Non-histone chromosomal protein HMG-14A-like (hmgn1a) in Danio rerio

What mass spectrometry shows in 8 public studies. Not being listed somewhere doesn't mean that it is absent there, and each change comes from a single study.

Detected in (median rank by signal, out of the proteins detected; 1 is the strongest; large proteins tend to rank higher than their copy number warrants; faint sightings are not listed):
• embryo  rank 360 of 7700 (1 study)
• larva  rank 990 of 3700 (2 studies, 230 to 1700)
• heart atrium  rank 540 of 830 (1 study)
• larval trunk  rank 1700 of 5700 (1 study)
• endothelial cells  rank 1100 of 2000 (1 study)
• PAC2 cells  rank 2100 of 6400 (1 study)
• sperm  rank 2300 of 4700 (1 study)